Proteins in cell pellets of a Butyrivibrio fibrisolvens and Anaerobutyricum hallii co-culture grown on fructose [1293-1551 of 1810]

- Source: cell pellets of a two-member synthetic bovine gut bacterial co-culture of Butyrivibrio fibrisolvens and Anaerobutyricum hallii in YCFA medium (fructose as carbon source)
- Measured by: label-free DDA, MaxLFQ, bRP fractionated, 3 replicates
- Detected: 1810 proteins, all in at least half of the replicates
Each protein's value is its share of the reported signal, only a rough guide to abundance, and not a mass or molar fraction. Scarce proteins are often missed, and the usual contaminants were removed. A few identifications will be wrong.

rank	gene_or_accession	protein_name	organism	abundance (ppm)	seen_in
1293	SHI13142.1	Glycosyltransferase, GT2 family	Butyrivibrio fibrisolvens	83	3/3
1294	SHI59675.1	geranylgeranyl diphosphate synthase, type II	Butyrivibrio fibrisolvens	82	3/3
1295	WP_021906758.1	NADH peroxidase		82	3/3
1296	WP_096241377.1	glucose-1-phosphate adenylyltransferase subunit GlgD	Anaerobutyricum hallii	82	2/3
1297	SHI17832.1	UDP-N-acetylglucosamine 1-carboxyvinyltransferase	Butyrivibrio fibrisolvens	82	3/3
1298	SHI20554.1	hypothetical protein SAMN02745229_02067	Butyrivibrio fibrisolvens	81	3/3
1299	SHI27797.1	GTP-binding protein HflX	Butyrivibrio fibrisolvens	81	2/3
1300	WP_096241539.1	UDP-N-acetylmuramoyl-L-alanyl-D-glutamate--2,6-diaminopimelate ligase	Anaerobutyricum hallii	81	3/3
1301	SHI82399.1	xylan 1,4-beta-xylosidase	Butyrivibrio fibrisolvens	80	3/3
1302	SHI11783.1	DNA primase	Butyrivibrio fibrisolvens	80	3/3
1303	SHI25970.1	16S rRNA (adenine1518-N6/adenine1519-N6)-dimethyltransferase	Butyrivibrio fibrisolvens	80	3/3
1304	WP_021907351.1	50S ribosomal protein L28		80	2/3
1305	SHI27696.1	phosphoribosylaminoimidazole-succinocarboxamide synthase	Butyrivibrio fibrisolvens	80	3/3
1306	WP_013065322.1	nitrogen-fixing protein NifU		80	3/3
1307	SHI59108.1	phosphoesterase RecJ domain-containing protein	Butyrivibrio fibrisolvens	80	3/3
1308	SHH12516.1	ribonuclease R	Butyrivibrio fibrisolvens	80	3/3
1309	SHH58089.1	O-Glycosyl hydrolase	Butyrivibrio fibrisolvens	79	3/3
1310	SHI13290.1	Uncharacterised nucleotidyltransferase	Butyrivibrio fibrisolvens	79	3/3
1311	SHI15845.1	transcriptional regulator, TetR family	Butyrivibrio fibrisolvens	79	2/3
1312	SHI04286.1	Glycosyltransferase involved in cell wall bisynthesis	Butyrivibrio fibrisolvens	79	3/3
1313	WP_005350182.1	50S ribosomal protein L35		78	3/3
1314	SHI20489.1	Excinuclease ABC subunit B	Butyrivibrio fibrisolvens	78	3/3
1315	SHI03214.1	beta-1,4-mannosyl-glycoprotein beta-1,4-N-acetylglucosaminyltransferase	Butyrivibrio fibrisolvens	78	2/3
1316	SHI39633.1	methylenetetrahydrofolate dehydrogenase (NADP+) / methenyltetrahydrofolate cyclohydrolase	Butyrivibrio fibrisolvens	78	3/3
1317	SHI60082.1	hypothetical protein SAMN02745229_03342	Butyrivibrio fibrisolvens	78	3/3
1318	WP_096240867.1	ATP-dependent Clp protease ATP-binding subunit ClpX	Anaerobutyricum hallii	78	3/3
1319	SHH82946.1	anthranilate synthase component 2	Butyrivibrio fibrisolvens	77	3/3
1320	WP_096239118.1	ABC transporter substrate-binding protein	Anaerobutyricum hallii	77	2/3
1321	SHH52500.1	ATP-binding cassette, subfamily B	Butyrivibrio fibrisolvens	77	3/3
1322	SHI73007.1	Nucleoside-diphosphate-sugar epimerase	Butyrivibrio fibrisolvens	77	3/3
1323	SHI61891.1	L-ribulose-5-phosphate 4-epimerase	Butyrivibrio fibrisolvens	76	3/3
1324	SHH02165.1	DNA topoisomerase-3	Butyrivibrio fibrisolvens	76	3/3
1325	WP_096240481.1	biosynthetic-type acetolactate synthase large subunit	Anaerobutyricum hallii	76	3/3
1326	SHI23129.1	DNA gyrase subunit B	Butyrivibrio fibrisolvens	76	2/3
1327	SHI03235.1	ABC-type bacteriocin/lantibiotic exporter, contains an N-terminal double-glycine peptidase domain	Butyrivibrio fibrisolvens	76	3/3
1328	SHI12742.1	Chromosome segregation protein Spo0J, contains ParB-like nuclease domain	Butyrivibrio fibrisolvens	76	3/3
1329	CS4A02G296100.1			75	2/3
1330	SHH04570.1	hypothetical protein SAMN02745229_00079	Butyrivibrio fibrisolvens	75	3/3
1331	SHI25093.1	Acetyltransferase (GNAT) family protein	Butyrivibrio fibrisolvens	75	3/3
1332	WP_096239449.1	acetyl-CoA carboxylase carboxyltransferase subunit beta		75	3/3
1333	SHH93005.1	ATP-dependent Lon protease	Butyrivibrio fibrisolvens	75	3/3
1334	SHI32317.1	Glycosyltransferase involved in cell wall bisynthesis	Butyrivibrio fibrisolvens	75	3/3
1335	SHI04653.1	replicative DNA helicase	Butyrivibrio fibrisolvens	74	3/3
1336	SHI50058.1	DNA polymerase III, epsilon subunit	Butyrivibrio fibrisolvens	74	3/3
1337	SHI31753.1	Glycosyltransferase, catalytic subunit of cellulose synthase and poly-beta-1,6-N-acetylglucosamine synthase	Butyrivibrio fibrisolvens	74	3/3
1338	SHI52949.1	HDIG domain-containing protein/prepilin-type processing-associated H-X9-DG domain-containing protein	Butyrivibrio fibrisolvens	74	3/3
1339	SHJ06799.1	hypothetical protein SAMN02745229_04052	Butyrivibrio fibrisolvens	74	3/3
1340	SHH94493.1	hypothetical protein SAMN02745229_01273	Butyrivibrio fibrisolvens	74	2/3
1341	SHI33074.1	dolichol-phosphate mannosyltransferase	Butyrivibrio fibrisolvens	74	3/3
1342	SHJ11854.1	methyl-accepting chemotaxis protein	Butyrivibrio fibrisolvens	74	3/3
1343	SHI11831.1	hydrogenase nickel incorporation protein HypB	Butyrivibrio fibrisolvens	73	3/3
1344	SHI25992.1	cysteine desulfurase / selenocysteine lyase	Butyrivibrio fibrisolvens	73	3/3
1345	SHI11623.1	small GTP-binding protein domain-containing protein	Butyrivibrio fibrisolvens	73	3/3
1346	SHI47229.1	hypothetical protein SAMN02745229_03148	Butyrivibrio fibrisolvens	73	3/3
1347	SHH41222.1	type VII secretion protein EssC, C-terminal domain-containing protein	Butyrivibrio fibrisolvens	73	3/3
1348	WP_013063070.1	hypothetical protein		73	2/3
1349	SHH13989.1	putative aldouronate transport system substrate-binding protein	Butyrivibrio fibrisolvens	73	3/3
1350	SHI31579.1	CDP-6-deoxy-D-xylo-4-hexulose-3-dehydrase	Butyrivibrio fibrisolvens	73	3/3
1351	WP_096239031.1	glutamate synthase subunit beta	Anaerobutyricum hallii	72	3/3
1352	SHI94845.1	hypothetical protein SAMN02745229_03879	Butyrivibrio fibrisolvens	72	3/3
1353	SHH68600.1	CubicO group peptidase, beta-lactamase class C family	Butyrivibrio fibrisolvens	72	3/3
1354	SHI99220.1	Glycosyltransferase involved in cell wall bisynthesis	Butyrivibrio fibrisolvens	72	3/3
1355	WP_021907271.1	basic amino acid ABC transporter substrate-binding protein	Anaerobutyricum hallii	72	3/3
1356	SHI13797.1	Methyltransferase domain-containing protein	Butyrivibrio fibrisolvens	72	3/3
1357	SHI60030.1	DNA helicase-2 / ATP-dependent DNA helicase PcrA	Butyrivibrio fibrisolvens	72	3/3
1358	SHI22226.1	arabinogalactan oligomer / maltooligosaccharide transport system substrate-binding protein	Butyrivibrio fibrisolvens	72	3/3
1359	SHH58324.1	Enterochelin esterase	Butyrivibrio fibrisolvens	72	3/3
1360	SHH84454.1	ADP-ribose pyrophosphatase YjhB, NUDIX family	Butyrivibrio fibrisolvens	71	2/3
1361	SHH53460.1	hypothetical protein SAMN02745229_00605	Butyrivibrio fibrisolvens	71	2/3
1362	SHI29067.1	Lysophospholipase, alpha-beta hydrolase superfamily	Butyrivibrio fibrisolvens	71	3/3
1363	SHI26117.1	Signal transduction histidine kinase	Butyrivibrio fibrisolvens	71	3/3
1364	WP_013063918.1	glutamine synthetase		71	2/3
1365	SHI38707.1	maltose alpha-D-glucosyltransferase/ alpha-amylase	Butyrivibrio fibrisolvens	71	3/3
1366	SHI27334.1	uncharacterized protein SAMN02745229_02637	Butyrivibrio fibrisolvens	71	2/3
1367	SHI32494.1	Glycosyltransferase family 10 (fucosyltransferase) C-term	Butyrivibrio fibrisolvens	71	2/3
1368	SHH13006.1	TPR repeat	Butyrivibrio fibrisolvens	71	3/3
1369	SHI11478.1	Predicted transcriptional regulator	Butyrivibrio fibrisolvens	71	3/3
1370	WP_096239098.1	peptide chain release factor 1	Anaerobutyricum hallii	71	2/3
1371	WP_096241254.1	formate C-acetyltransferase	Anaerobutyricum hallii	70	3/3
1372	SHH87683.1	Zinc dependent phospholipase C	Butyrivibrio fibrisolvens	70	3/3
1373	SHI24240.1	ATP-binding cassette, subfamily F, member 3	Butyrivibrio fibrisolvens	70	3/3
1374	SHH68203.1	Vancomycin resistance protein YoaR, contains peptidoglycan-binding and VanW domains	Butyrivibrio fibrisolvens	70	2/3
1375	SHI92086.1	Methyltransferase domain-containing protein	Butyrivibrio fibrisolvens	69	3/3
1376	SHI88149.1	Glycosyltransferase involved in cell wall bisynthesis	Butyrivibrio fibrisolvens	69	3/3
1377	SHI94927.1	uncharacterized protein SAMN02745229_03881	Butyrivibrio fibrisolvens	69	3/3
1378	WP_123864871.1	hypothetical protein		69	2/3
1379	WP_021906831.1	YbaB/EbfC family nucleoid-associated protein		69	2/3
1380	SHI85242.1	citrate synthase	Butyrivibrio fibrisolvens	69	3/3
1381	SHI12560.1	inner membrane protein	Butyrivibrio fibrisolvens	69	2/3
1382	WP_096241263.1	Lrp/AsnC family transcriptional regulator	Anaerobutyricum hallii	68	2/3
1383	SHH54163.1	UDP-N-acetylmuramoylalanine--D-glutamate ligase	Butyrivibrio fibrisolvens	68	3/3
1384	SHJ04772.1	ATP-dependent Lon protease	Butyrivibrio fibrisolvens	68	3/3
1385	SHI31434.1	glucose-1-phosphate cytidylyltransferase	Butyrivibrio fibrisolvens	68	3/3
1386	SHI56726.1	Protein of unknown function	Butyrivibrio fibrisolvens	68	3/3
1387	SHI26131.1	UDP-N-acetylglucosamine-N-acetylmuramylpentapeptide N-acetylglucosamine transferase	Butyrivibrio fibrisolvens	68	3/3
1388	WP_021907809.1	F0F1 ATP synthase subunit B		68	2/3
1389	WP_096240967.1	ATP-dependent metallopeptidase FtsH/Yme1/Tma family protein	Anaerobutyricum hallii	68	2/3
1390	SHH49080.1	Signal transduction histidine kinase	Butyrivibrio fibrisolvens	68	3/3
1391	SHH67167.1	methyl-accepting chemotaxis protein	Butyrivibrio fibrisolvens	68	3/3
1392	SHI27761.1	TolA-binding protein	Butyrivibrio fibrisolvens	68	3/3
1393	SHI99385.1	hypothetical protein SAMN02745229_03947	Butyrivibrio fibrisolvens	68	2/3
1394	SHI84330.1	transcriptional regulator, TetR family	Butyrivibrio fibrisolvens	68	2/3
1395	WP_096239258.1	6-phosphofructokinase	Anaerobutyricum hallii	67	2/3
1396	WP_080517169.1	Do family serine endopeptidase	Prevotella ruminicola	67	3/3
1397	SHI20021.1	branched-chain amino acid transport system ATP-binding protein	Butyrivibrio fibrisolvens	67	3/3
1398	SHH09598.1	hypothetical protein SAMN02745229_00211	Butyrivibrio fibrisolvens	67	3/3
1399	SHI12984.1	Polysaccharide pyruvyl transferase	Butyrivibrio fibrisolvens	67	3/3
1400	SHI95455.1	6-phosphofructokinase 1	Butyrivibrio fibrisolvens	67	2/3
1401	SHI70698.1	LacI family transcriptional regulator	Butyrivibrio fibrisolvens	67	2/3
1402	SHI12672.1	hypothetical protein SAMN02745229_01552	Butyrivibrio fibrisolvens	67	3/3
1403	SHI90218.1	hypothetical protein SAMN02745229_03809	Butyrivibrio fibrisolvens	67	2/3
1404	WP_096240161.1	cardiolipin synthase	Anaerobutyricum hallii	66	3/3
1405	WP_096239411.1	hypothetical protein		66	3/3
1406	WP_096240543.1	amidohydrolase	Anaerobutyricum hallii	66	3/3
1407	WP_021907269.1	argininosuccinate lyase		66	3/3
1408	SHH90506.1	Glyoxylase, beta-lactamase superfamily II	Butyrivibrio fibrisolvens	66	3/3
1409	SHJ02465.1	hypothetical protein SAMN02745229_03990	Butyrivibrio fibrisolvens	66	2/3
1410	WP_013064508.1	NADP-specific glutamate dehydrogenase	Prevotella ruminicola	66	3/3
1411	SHH03328.1	hypothetical protein SAMN02745229_00046	Butyrivibrio fibrisolvens	66	3/3
1412	SHI22547.1	Nucleoside-diphosphate-sugar epimerase	Butyrivibrio fibrisolvens	65	3/3
1413	WP_021907046.1	ribitol-5-phosphate dehydrogenase		65	3/3
1414	SHH53773.1	peptide/nickel transport system ATP-binding protein	Butyrivibrio fibrisolvens	65	3/3
1415	SHH70926.1	ATP-binding cassette, subfamily B	Butyrivibrio fibrisolvens	65	3/3
1416	SHI49161.1	DNA-binding transcriptional regulator, MarR family	Butyrivibrio fibrisolvens	65	2/3
1417	WP_096241574.1	glycine--tRNA ligase	Anaerobutyricum hallii	65	3/3
1418	WP_096240854.1	galactokinase	Anaerobutyricum hallii	64	2/3
1419	SHI29299.1	tRNA nucleotidyltransferase (CCA-adding enzyme)	Butyrivibrio fibrisolvens	64	2/3
1420	SHI24479.1	phenylacetate-CoA ligase	Butyrivibrio fibrisolvens	64	3/3
1421	SHJ10293.1	ATP-binding cassette, subfamily B	Butyrivibrio fibrisolvens	64	3/3
1422	SHI44143.1	hypothetical protein SAMN02745229_03100	Butyrivibrio fibrisolvens	64	2/3
1423	SHI12623.1	AAA domain (dynein-related subfamily)	Butyrivibrio fibrisolvens	64	2/3
1424	WP_096239078.1	bifunctional phosphopantothenoylcysteine decarboxylase/phosphopantothenate--cysteine ligase CoaBC	Anaerobutyricum hallii	64	3/3
1425	SHH04335.1	Glycosyl hydrolases family 43	Butyrivibrio fibrisolvens	64	3/3
1426	SHH94382.1	ATP-dependent RNA helicase DeaD	Butyrivibrio fibrisolvens	64	2/3
1427	SHH44933.1	Isopentenyldiphosphate isomerase	Butyrivibrio fibrisolvens	63	2/3
1428	SHH45126.1	Metallo-beta-lactamase superfamily protein	Butyrivibrio fibrisolvens	63	3/3
1429	WP_013064390.1	hypothetical protein	Prevotella ruminicola	63	3/3
1430	SHH66576.1	4-deoxy-L-threo-5-hexosulose-uronate ketol-isomerase	Butyrivibrio fibrisolvens	63	3/3
1431	WP_096239518.1	ribulokinase	Anaerobutyricum hallii	63	3/3
1432	WP_013063016.1	50S ribosomal protein L4	Prevotella ruminicola	63	2/3
1433	CCC73111.1	phosphate acetyltransferase	Megasphaera elsdenii	63	2/3
1434	SHH42705.1	cell division protein FtsA	Butyrivibrio fibrisolvens	63	3/3
1435	SHI38938.1	metallo-beta-lactamase family protein	Butyrivibrio fibrisolvens	62	3/3
1436	SHI13831.1	Molecular chaperone IbpA, HSP20 family	Butyrivibrio fibrisolvens	62	3/3
1437	SHH13593.1	hypothetical protein SAMN02745229_00324	Butyrivibrio fibrisolvens	62	3/3
1438	SHI17127.1	hypothetical protein SAMN02745229_01818	Butyrivibrio fibrisolvens	61	2/3
1439	SHI22394.1	Condensation domain-containing protein	Butyrivibrio fibrisolvens	61	3/3
1440	SHH48159.1	16S rRNA processing protein RimM	Butyrivibrio fibrisolvens	61	3/3
1441	SHH94127.1	transcription termination factor Rho	Butyrivibrio fibrisolvens	61	2/3
1442	WP_013065434.1	chaperonin GroEL		61	3/3
1443	SHH13350.1	zinc-ribbon domain-containing protein	Butyrivibrio fibrisolvens	61	3/3
1444	SHH52133.1	histidinol-phosphatase (PHP family)	Butyrivibrio fibrisolvens	61	2/3
1445	SHI03535.1	Glycosyltransferase involved in cell wall bisynthesis	Butyrivibrio fibrisolvens	61	3/3
1446	SHI85608.1	4Fe-4S binding domain-containing protein	Butyrivibrio fibrisolvens	61	3/3
1447	SHI97263.1	DNA-damage-inducible protein J	Butyrivibrio fibrisolvens	60	2/3
1448	SHI11286.1	hypothetical protein SAMN02745229_01479	Butyrivibrio fibrisolvens	60	2/3
1449	WP_096241330.1	phenylacetate--CoA ligase family protein		60	3/3
1450	SHI23166.1	N-acetylmuramoyl-L-alanine amidase	Butyrivibrio fibrisolvens	60	2/3
1451	SHH90350.1	hypothetical protein SAMN02745229_01142	Butyrivibrio fibrisolvens	60	3/3
1452	SHI27928.1	Nicotinamidase-related amidase	Butyrivibrio fibrisolvens	60	2/3
1453	SHI27950.1	Beta-xylosidase, GH43 family	Butyrivibrio fibrisolvens	59	2/3
1454	SHI99122.1	Polysaccharide pyruvyl transferase	Butyrivibrio fibrisolvens	59	2/3
1455	SHH48863.1	glycerol-3-phosphate dehydrogenase (NAD(P)+)	Butyrivibrio fibrisolvens	59	3/3
1456	WP_096238843.1	DNA topoisomerase (ATP-hydrolyzing) subunit B	Anaerobutyricum hallii	59	3/3
1457	SHH92903.1	hypothetical protein SAMN02745229_01199	Butyrivibrio fibrisolvens	59	2/3
1458	SHI94671.1	Glycosyltransferase involved in cell wall bisynthesis	Butyrivibrio fibrisolvens	59	3/3
1459	SHH70651.1	hypothetical protein SAMN02745229_00885	Butyrivibrio fibrisolvens	59	3/3
1460	SHI04405.1	DNA replication protein DnaC	Butyrivibrio fibrisolvens	59	3/3
1461	SHI18551.1	2',3'-cyclic-nucleotide 2'-phosphodiesterase / 3'-nucleotidase	Butyrivibrio fibrisolvens	59	3/3
1462	SHH70154.1	hypothetical protein SAMN02745229_00868	Butyrivibrio fibrisolvens	58	3/3
1463	SHI76193.1	beta-glucosidase	Butyrivibrio fibrisolvens	58	3/3
1464	WP_096240330.1	2-isopropylmalate synthase	Anaerobutyricum hallii	58	3/3
1465	SHI45607.1	sulfate permease, SulP family	Butyrivibrio fibrisolvens	58	3/3
1466	SHI46821.1	DNA repair protein RadA/Sms	Butyrivibrio fibrisolvens	58	3/3
1467	SHI25125.1	Protein N-acetyltransferase, RimJ/RimL family	Butyrivibrio fibrisolvens	58	3/3
1468	SHI25315.1	alanyl-tRNA synthetase	Butyrivibrio fibrisolvens	58	3/3
1469	WP_013063031.1	elongation factor Tu		58	3/3
1470	SHI28357.1	Ig-like domain (group 2)	Butyrivibrio fibrisolvens	58	3/3
1471	SHI22053.1	hypothetical protein SAMN02745229_02138	Butyrivibrio fibrisolvens	57	2/3
1472	SHI11599.1	alpha-galactosidase	Butyrivibrio fibrisolvens	57	3/3
1473	SHH82358.1	glutamine amidotransferase	Butyrivibrio fibrisolvens	57	2/3
1474	SHH90371.1	ABC-2 type transport system ATP-binding protein	Butyrivibrio fibrisolvens	57	2/3
1475	SHI32741.1	Glycosyltransferase involved in cell wall bisynthesis	Butyrivibrio fibrisolvens	57	3/3
1476	WP_096240239.1	30S ribosomal protein S12 methylthiotransferase RimO	Anaerobutyricum hallii	57	2/3
1477	SHI70655.1	raffinose/stachyose/melibiose transport system substrate-binding protein	Butyrivibrio fibrisolvens	56	3/3
1478	SHI15216.1	cell division topological specificity factor	Butyrivibrio fibrisolvens	56	3/3
1479	WP_013065477.1	fucose isomerase	Prevotella ruminicola	56	3/3
1480	SHI22830.1	Uncharacterized membrane protein YfhO	Butyrivibrio fibrisolvens	56	3/3
1481	SHH03244.1	L-fuculose-phosphate aldolase	Butyrivibrio fibrisolvens	56	3/3
1482	SHH84717.1	alpha-D-xyloside xylohydrolase	Butyrivibrio fibrisolvens	56	3/3
1483	SHH69652.1	AraC-type DNA-binding protein	Butyrivibrio fibrisolvens	56	3/3
1484	WP_096241289.1	DEAD/DEAH box helicase	Anaerobutyricum hallii	56	3/3
1485	SHI15036.1	hypothetical protein SAMN02745229_01668	Butyrivibrio fibrisolvens	56	3/3
1486	SHI27125.1	methionyl aminopeptidase	Butyrivibrio fibrisolvens	55	2/3
1487	SHI23265.1	radical SAM-linked protein	Butyrivibrio fibrisolvens	55	2/3
1488	SHH67478.1	NAD+ synthase (glutamine-hydrolysing)	Butyrivibrio fibrisolvens	55	3/3
1489	SHI18686.1	alpha-galactosidase	Butyrivibrio fibrisolvens	55	3/3
1490	SHI15166.1	23S rRNA pseudouridine2604 synthase	Butyrivibrio fibrisolvens	55	3/3
1491	WP_021906745.1	tryptophan--tRNA ligase		55	3/3
1492	WP_013065104.1	class II fructose-1,6-bisphosphate aldolase	Prevotella ruminicola	55	2/3
1493	SHI33128.1	Sugar phosphate isomerase/epimerase	Butyrivibrio fibrisolvens	54	2/3
1494	SHH54329.1	16S rRNA (cytosine1402-N4)-methyltransferase	Butyrivibrio fibrisolvens	54	3/3
1495	SHH88871.1	penicillin-binding protein 2	Butyrivibrio fibrisolvens	54	3/3
1496	SHI38486.1	alpha-galactosidase	Butyrivibrio fibrisolvens	53	3/3
1497	SHH67903.1	23S rRNA (uracil1939-C5)-methyltransferase	Butyrivibrio fibrisolvens	53	2/3
1498	SHI89940.1	hypothetical protein SAMN02745229_03802	Butyrivibrio fibrisolvens	53	3/3
1499	SHI16806.1	beta-N-acetylhexosaminidase	Butyrivibrio fibrisolvens	52	3/3
1500	SHI13819.1	HSP20 family protein	Butyrivibrio fibrisolvens	52	3/3
1501	SHI28637.1	teichuronic acid biosynthesis glycosyltransferase TuaG	Butyrivibrio fibrisolvens	52	2/3
1502	SHI11513.1	DNA-binding transcriptional regulator, LysR family	Butyrivibrio fibrisolvens	52	2/3
1503	SHI61943.1	xylulokinase	Butyrivibrio fibrisolvens	52	3/3
1504	SHI66880.1	Methyltransferase domain-containing protein	Butyrivibrio fibrisolvens	52	3/3
1505	SHI25472.1	Maltose-binding protein MalE	Butyrivibrio fibrisolvens	51	2/3
1506	SHI28308.1	Glycosyltransferase, GT2 family	Butyrivibrio fibrisolvens	51	3/3
1507	SHI03104.1	exopolysaccharide biosynthesis polyprenyl glycosylphosphotransferase	Butyrivibrio fibrisolvens	51	2/3
1508	SHI58893.1	hypothetical protein SAMN02745229_03319	Butyrivibrio fibrisolvens	51	3/3
1509	SHI35703.1	multiple sugar transport system permease protein	Butyrivibrio fibrisolvens	51	2/3
1510	SHI42288.1	oligopeptide transport system ATP-binding protein	Butyrivibrio fibrisolvens	51	3/3
1511	SHH66607.1	Sugar phosphate isomerase/epimerase	Butyrivibrio fibrisolvens	51	2/3
1512	WP_096238841.1	DNA polymerase III subunit beta	Anaerobutyricum hallii	51	2/3
1513	SHI82064.1	ribose transport system permease protein	Butyrivibrio fibrisolvens	51	2/3
1514	WP_096239570.1	thioether cross-link-forming SCIFF peptide maturase	Anaerobutyricum hallii	50	3/3
1515	WP_021907586.1	Asp23/Gls24 family envelope stress response protein		50	3/3
1516	SHI23280.1	diguanylate cyclase (GGDEF) domain-containing protein	Butyrivibrio fibrisolvens	50	2/3
1517	SHI94580.1	diaminopimelate decarboxylase	Butyrivibrio fibrisolvens	50	3/3
1518	SHI89870.1	uncharacterized protein SAMN02745229_03801	Butyrivibrio fibrisolvens	50	3/3
1519	CS7B02G218600.1.cds1			50	2/3
1520	SHH48467.1		Butyrivibrio fibrisolvens	50	2/3
1521	SHI20741.1	hypothetical protein SAMN02745229_02085	Butyrivibrio fibrisolvens	50	3/3
1522	SHH56809.1	DNA-binding transcriptional regulator, MerR family	Butyrivibrio fibrisolvens	50	3/3
1523	SHI15765.1	fructuronate reductase	Butyrivibrio fibrisolvens	49	3/3
1524	SHI88957.1	Glycosyl transferase family 2	Butyrivibrio fibrisolvens	49	3/3
1525	SHI28415.1	acetolactate synthase-1/2/3 large subunit	Butyrivibrio fibrisolvens	49	3/3
1526	SHI15286.1	hypothetical protein SAMN02745229_01690	Butyrivibrio fibrisolvens	49	3/3
1527	SHI18734.1	ribose-phosphate pyrophosphokinase	Butyrivibrio fibrisolvens	49	3/3
1528	SHH12339.1	beta-galactosidase	Butyrivibrio fibrisolvens	49	3/3
1529	SHJ03085.1	altronate hydrolase	Butyrivibrio fibrisolvens	49	2/3
1530	SHI93652.1	Yip1 domain-containing protein	Butyrivibrio fibrisolvens	49	2/3
1531	SHI21856.1	Acetyltransferase (GNAT) family protein	Butyrivibrio fibrisolvens	49	3/3
1532	SHH11075.1	endo-1,4-beta-xylanase	Butyrivibrio fibrisolvens	48	2/3
1533	SHH11547.1	hypothetical protein SAMN02745229_00266	Butyrivibrio fibrisolvens	48	3/3
1534	SHI18291.1	Acetyl esterase/lipase	Butyrivibrio fibrisolvens	48	3/3
1535	WP_096240841.1	NADP-dependent isocitrate dehydrogenase	Anaerobutyricum hallii	48	3/3
1536	SHJ06074.1	rhamnosyltransferase	Butyrivibrio fibrisolvens	48	3/3
1537	SHI03920.1	hypothetical protein SAMN02745229_01358	Butyrivibrio fibrisolvens	48	3/3
1538	SHH69707.1	protein of unknown function	Butyrivibrio fibrisolvens	48	3/3
1539	SHI20821.1	hypothetical protein SAMN02745229_02093	Butyrivibrio fibrisolvens	47	3/3
1540	SHI29135.1	SH3 domain-containing protein	Butyrivibrio fibrisolvens	47	2/3
1541	SHI23085.1	Uncharacterized conserved protein YloU, alkaline shock protein (Asp23) family	Butyrivibrio fibrisolvens	47	2/3
1542	SHI18809.1	Histidinol-phosphate/aromatic aminotransferase or cobyric acid decarboxylase	Butyrivibrio fibrisolvens	47	3/3
1543	SHH03867.1	glutamate 5-kinase	Butyrivibrio fibrisolvens	46	3/3
1544	SHI35517.1	Glycosyltransferase family 36	Butyrivibrio fibrisolvens	46	3/3
1545	SHI18591.1	beta-glucosidase	Butyrivibrio fibrisolvens	46	3/3
1546	SHI03760.1	putative hydrolase of the HAD superfamily	Butyrivibrio fibrisolvens	46	2/3
1547	SHI17545.1	N6-L-threonylcarbamoyladenine synthase	Butyrivibrio fibrisolvens	46	2/3
1548	SHI15632.1	flagellar motor switch protein FliG	Butyrivibrio fibrisolvens	46	2/3
1549	SHI99071.1	Glycosyltransferase involved in cell wall bisynthesis	Butyrivibrio fibrisolvens	46	3/3
1550	SHI17437.1	flagellar protein FliS	Butyrivibrio fibrisolvens	45	3/3
1551	SHH88305.1	methyl-accepting chemotaxis protein	Butyrivibrio fibrisolvens	45	3/3